## byn-1, Uncharacterized protein byn-1 in Caenorhabditis elegans

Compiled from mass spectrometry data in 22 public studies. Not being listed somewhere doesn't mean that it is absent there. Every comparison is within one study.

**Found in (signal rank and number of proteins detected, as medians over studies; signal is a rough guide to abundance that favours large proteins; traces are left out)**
* gonad — #590 of 2500 (1 study)
* adult worm — #600 of 2100 (1 study)
* young adult — #1300 of 5200 (2 studies, 540 to 2000)
* L4 larva — #1500 of 6000 (1 study)
* whole animal — #1300 of 5000 (3 studies, 1200 to 1400)
* larva — #1300 of 3300 (1 study)
* whole body — #1800 of 5200 (6 studies, 1500 to 2800)
* whole organism — #1700 of 4100 (6 studies, 1300 to 2100)
* gravid adult — #1600 of 3400 (1 study)

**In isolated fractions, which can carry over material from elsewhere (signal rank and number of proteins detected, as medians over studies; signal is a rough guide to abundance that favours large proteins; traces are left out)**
* L4 larva, mitochondria — #1500 of 5900 (1 study)

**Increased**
* whole daf-2(e1370) mutant Caenorhabditis elegans larvae | L3 larvae (exiting dauer) vs dauer larvae | 16-fold (n=3)
* whole adult Caenorhabditis elegans worms fed E. coli HT115 | ncl-1 RNAi vs control RNAi at adult day 6 | 2-fold (n=5)
* whole adult Caenorhabditis elegans worms fed E. coli HT115 | ncl-1 RNAi vs control RNAi at adult day 12 | 2.2-fold (n=5)

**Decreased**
* whole adult C. elegans worms | day 5 vs day 1 of adulthood, wild type | 2.1-fold (n=4)
* whole adult C. elegans worms | daf-2(e1370) vs wild type, both at day 15 of adulthood | 2.7-fold (n=4)
* whole adult Caenorhabditis elegans worms fed E. coli HT115 | adult day 12 vs adult day 2, both control RNAi | 2.5-fold (n=5)
* 1-day-old adult Caenorhabditis elegans wild-type worms | cisplatin (300 ug/ml, 6 h) vs untreated | 1.4-fold (n=4)

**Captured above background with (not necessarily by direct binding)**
* GFP-Trap pull-downs from Caenorhabditis elegans | GCN-1 pull-down vs N2 control | quantified only in GCN-1 IP (n=3)

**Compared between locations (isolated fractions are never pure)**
* Caenorhabditis elegans | gonad vs intestine, single-worm tissue | 12-fold higher (n=6)
* Caenorhabditis elegans | gonad vs intestine, tissue pooled from five worms | 2.4-fold higher (n=4)
* Caenorhabditis elegans | gonad vs intestine | 17-fold higher (n=3)